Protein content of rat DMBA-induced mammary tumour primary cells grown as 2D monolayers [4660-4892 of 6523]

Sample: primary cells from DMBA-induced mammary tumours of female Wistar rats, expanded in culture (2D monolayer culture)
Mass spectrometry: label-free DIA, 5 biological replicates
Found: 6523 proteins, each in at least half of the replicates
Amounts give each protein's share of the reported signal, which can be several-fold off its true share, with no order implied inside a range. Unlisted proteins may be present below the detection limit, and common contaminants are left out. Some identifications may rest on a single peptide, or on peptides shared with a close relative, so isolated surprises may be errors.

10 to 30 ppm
Symbol	Name
Aagab	Alpha- and gamma-adaptin-binding protein p34
Abcb6	ATP-binding cassette sub-family B member 6
Abi2	Abl-interactor 2
Acot3	Acyl-CoA thioesterase 3
Akap13	A-kinase anchor protein 13
Alg1	ALG1, chitobiosyldiphosphodolichol beta-mannosyltransferase
Alg3	Dol-P-Man:Man(5)GlcNAc(2)-PP-Dol alpha-1,3-mannosyltransferase
Amotl2	Angiomotin-like protein 2
Anapc13	Anaphase-promoting complex subunit 13
Arhgef10	Rho guanine nucleotide exchange factor 10
Arl15	ADP-ribosylation factor like GTPase 15
Arl5a	ADP-ribosylation factor-like protein 5A
Armh3	Armadillo-like helical domain containing 3
Arr3	Arrestin-C
Aspg	60 kDa lysophospholipase
Atp6ap2	Renin receptor
Atp6v1d	V-type proton ATPase subunit D
B3galt6	Hexosyltransferase
B4galt3	Beta-1,4-galactosyltransferase 3
Bcs1l	Mitochondrial chaperone BCS1
Bmp2k	BMP-2 inducible kinase
Brap	BRCA1 associated protein
Brd4	Bromodomain containing 4
C1r	C1r protein
Calcoco1	Calcium-binding and coiled-coil domain-containing protein 1
Calhm2	Calcium homeostasis modulator protein 2
Casp4	Caspase 4
Casp8	Caspase-8
Cblb	E3 ubiquitin-protein ligase CBL-B
Ccdc167	Coiled-coil domain-containing protein 167
Ccl7	C-C motif chemokine 7
Ccnh	Cyclin-H
Cd48	CD48 antigen
Cdk11b	Cyclin-dependent kinase 11B
Cfap20	Cilia- and flagella-associated protein 20
Cggbp1	CGG triplet repeat binding protein 1
Chlsn	Cholesin
Chst15	Carbohydrate sulfotransferase 15
Cnot7	poly(A)-specific ribonuclease
Coa7	Cytochrome c oxidase assembly factor 7
Commd4	COMM domain containing 4
Cops7b	COP9 signalosome subunit 7B
Cox15	Cytochrome c oxidase assembly homolog COX15
Cpeb4	Cytoplasmic polyadenylation element binding protein 4
Cux1	Homeobox protein cut-like 1
Cyp11b1	Cytochrome P450 11B1, mitochondrial
Ddx47	ATP-dependent RNA helicase
Dgat1	Diacylglycerol O-acyltransferase 1
Dip2b	Disco-interacting protein 2 homolog B
Dnmbp	Dynamin-binding protein
Dnttip1	Deoxynucleotidyltransferase terminal-interacting protein 1
Dpcd	Protein DPCD
Dph1	2-(3-amino-3-carboxypropyl)histidine synthase subunit 1
Dtnbp1	Dysbindin
Dtymk	dTMP kinase
Dus2	Dihydrouridine synthase 2
Dxo	Decapping and exoribonuclease protein
Dym	Dymeclin
Ebpl	EBP like
Eeig2	Family with sequence similarity 102, member B
Eif4e3	Eukaryotic translation initiation factor 4E family member 3
Eif4enif1	Eukaryotic translation initiation factor 4E nuclear import factor 1
Eif4g3	Eukaryotic translation initiation factor 4 gamma, 3
Elof1	Transcription elongation factor 1 homolog
ENSRNOG00000062438	Importin 11
ENSRNOG00000068905	Glyceraldehyde 3-phosphate dehydrogenase NAD(P) binding domain-containing protein
Ercc1	ERCC excision repair 1, endonuclease non-catalytic subunit
Ercc2	General transcription and DNA repair factor IIH helicase subunit XPD
Exoc5	Exocyst complex component 5
Exoc6b	Exocyst complex component
Exosc10	Exosome complex component 10
Eya3	Eyes absent homolog
Fam172a	Family with sequence similarity 172, member A
Fbxl8	F-box and leucine-rich repeat protein 8
Fig4	FIG4 phosphoinositide 5-phosphatase
Focad	Focadhesin
Foxk1	Forkhead box K1
Frrs1	Ferric-chelate reductase 1
Frs2	Fibroblast growth factor receptor substrate 2
Gab1	GRB2-associated binding protein 1
Gcat	Glycine C-acetyltransferase
Gdpd1	Lysophospholipase D GDPD1
Gemin7l1	Gem (nuclear organelle) associated protein 7-like 1
Glmn	Glomulin, FKBP associated protein
Gpm6b	Neuronal membrane glycoprotein M6-b
Gstt1	Glutathione S-transferase theta-1
Gtf2h5	General transcription and DNA repair factor IIH subunit TFB5
Haus7	HAUS augmin-like complex, subunit 7
Heatr5b	HEAT repeat containing 5B
Hnrnph3	Heterogeneous nuclear ribonucleoprotein H3
Hras	GTPase HRas
Ifnar2	Interferon alpha and beta receptor subunit 2
Ift46	Intraflagellar transport protein 46 homolog
Inip	SOSS complex subunit C
Ints10	Integrator complex subunit 10
Ints15	Similar to Protein C7orf26 homolog
Itga1	Integrin alpha-1
Itsn2	Intersectin 2
Ivns1abp	Influenza virus NS1A binding protein
Iws1	Protein IWS1 homolog
Kif16b	Kinesin family member 16B
Kif3a	Kinesin-like protein
Lacc1	Laccase domain containing 1
Lancl2	LanC lantibiotic synthetase component C-like 2 (Bacterial)
LOC120093525	Myosin light chain 6B
Ly96	Lymphocyte antigen 96
Map3k2	Mitogen activated protein kinase kinase kinase 2
Map3k5	mitogen-activated protein kinase kinase kinase
Matn1	Matrilin 1
Mettl1	tRNA (guanine-N(7)-)-methyltransferase
Mettl27	Methyltransferase like 27
Mettl3	Methyltransferase-like 3
Mettl7a	Methyltransferase like 7A
Mfsd5	Molybdate-anion transporter
Morf4l1	Mortality factor 4-like protein 1
Mrps33	Mitochondrial ribosomal protein S33
Msra	Mitochondrial peptide methionine sulfoxide reductase
Mthfs	5-formyltetrahydrofolate cyclo-ligase
Naa16	N(alpha)-acetyltransferase 16, NatA auxiliary subunit
Nbn	Nibrin
Ndufaf4	NADH dehydrogenase [ubiquinone] 1 alpha subcomplex assembly factor 4
Ndufaf5	Arginine-hydroxylase NDUFAF5, mitochondrial
Nfkbib	NF-kappa-B inhibitor beta
Noc2l	Nucleolar complex protein 2 homolog
Nop9	NOP9 nucleolar protein
Nos2	Nitric oxide synthase, inducible
Nphp3	Nephrocystin 3
Nt5c3a	5'-nucleotidase
Numa1	Nuclear mitotic apparatus protein 1
Orc3	Origin recognition complex subunit 3
Otud4	ubiquitinyl hydrolase 1
Paf1	RNA polymerase II-associated factor 1 homolog
Paox	Polyamine oxidase
Parg	Poly(ADP-ribose) glycohydrolase
Pdlim2	PDZ and LIM domain protein 2
Phlda1	Pleckstrin homology-like domain family A member 1
Pias3/Pias2	E3 SUMO-protein ligase PIAS3
Pikfyve	1-phosphatidylinositol-3-phosphate 5-kinase
Pla1a	Phospholipase A1 member A
Pla2g4a	Cytosolic phospholipase A2
Pla2g6	85/88 kDa calcium-independent phospholipase A2
Plscr1	Phospholipid scramblase 1
Pogz	Pogo transposable element derived with ZNF domain
Polr2j	RNA polymerase II subunit J
Polr2m	DNA-directed RNA polymerase II subunit GRINL1A
Ppif	Peptidyl-prolyl cis-trans isomerase F, mitochondrial
Prpf39	Pre-mRNA processing factor 39
Prtfdc1	Phosphoribosyl transferase domain containing 1
Psenen	Gamma-secretase subunit PEN-2
Psmd10	26S proteasome non-ATPase regulatory subunit 10
Ptdss2	Phosphatidylserine synthase 2
Pum2	Pumilio RNA-binding family member 2
Pxdn	Peroxidasin
Q5XII8	Protein C1orf43 homolog
Q6MG12	Uncharacterized protein C6orf136 homolog
R3hcc1	R3H domain and coiled-coil containing 1
Racgap1	Rac GTPase-activating protein 1
Ramac	RNA guanine-7 methyltransferase activating subunit
Rb1cc1	RB1-inducible coiled-coil 1
Rbm7	RNA binding motif protein 7
Rdh14	Retinol dehydrogenase 14
Reep6	Receptor expression-enhancing protein 6
RGD1310429	Similar to Protein Njmu-R1
RGD1564148	Similar to microfibrillar-associated protein 1
Rhot2	Mitochondrial Rho GTPase 2
Rit1	Ras-like without CAAX 1
Rmc1	Regulator of MON1-CCZ1
Rmnd1	Required for meiotic nuclear division 1 homolog
Rnaseh2c	Uncharacterized protein
Rnf11	Ring finger protein 11-like 1
Rnf146	E3 ubiquitin-protein ligase RNF146
Sbf1	SET binding factor 1
Sec14l1	SEC14-like lipid binding 1
Senp3	SUMO specific peptidase 3
Sike1	Suppressor of IKBKE 1
Sipa1l1	Signal-induced proliferation-associated 1-like protein 1
Slc29a3	Equilibrative nucleoside transporter 3
Smim26	Small integral membrane protein 26
Soga1	Suppressor of glucose, autophagy associated 1
Sp1	Transcription factor Sp1
Spats2	Spermatogenesis associated, serine-rich 2
Srpx	Sushi repeat-containing protein SRPX
Ssna1	SS nuclear autoantigen 1
St6galnac4	ST6 N-acetylgalactosaminide alpha-2,6-sialyltransferase 4
Stk11	Serine/threonine-protein kinase STK11
Stk38l	Serine/threonine kinase 38 like
Stn1	CST complex subunit STN1
Stx17	Syntaxin-17
Sugp1	SURP and G-patch domain-containing protein 1
Tacc1	Transforming, acidic coiled-coil containing protein 1
Tamm41	Phosphatidate cytidylyltransferase, mitochondrial
Tgfbi	Transforming growth factor, beta induced
Tgfbr2	TGF-beta receptor type-2
Thbs3	Thrombospondin 3
Thumpd3	THUMP domain containing 3
Tlr3	Toll-like receptor 3
Tm7sf2	Transmembrane 7 superfamily member 2
Tmem167b	Protein kish
Tmem222	Transmembrane protein 222
Tmem41b	Transmembrane protein 41B
Tmem70	Transmembrane protein 70
Tnrc6b	Trinucleotide repeat containing adaptor 6B
Traf6	TNF receptor-associated factor 6
Trappc10	Trafficking protein particle complex subunit 10
Trim21	RING-type E3 ubiquitin transferase
Trio	Triple functional domain protein
Tsc2	Tuberin
Tsr3	18S rRNA aminocarboxypropyltransferase
Tstd3	Thiosulfate sulfurtransferase like domain containing 3
Txnrd2	Thioredoxin reductase 2, mitochondrial
Tysnd1	Peroxisomal leader peptide-processing protease
Ube3d	E3 ubiquitin-protein ligase E3D
Ubr3	E3 ubiquitin-protein ligase
Ubtd1	Ubiquitin domain-containing protein 1
Unc93b1	Unc-93 homolog B1, TLR signaling regulator
Uros	uroporphyrinogen-III synthase
Usp18	ubiquitinyl hydrolase 1
Usp24	ubiquitinyl hydrolase 1
Vav3	Vav guanine nucleotide exchange factor 3
Vhl	von Hippel-Lindau disease tumor suppressor
Vldlr	Very low-density lipoprotein receptor
Vps53	Vacuolar protein sorting-associated protein 53 homolog
Wapl	WAPL cohesin release factor
Wdr35	WD repeat-containing protein 35
Wdr41	WD repeat domain 41
Xpo4	Exportin 4
Xpo6	Exportin 6
Xylb	Xylulose kinase
Yy1	Transcription factor YY1
Zfand1	Zinc finger AN1-type containing 1
Zfp511	Zinc finger protein 511
Zfp598	RING-type E3 ubiquitin transferase
Zftraf1	Zinc finger TRAF-type-containing protein 1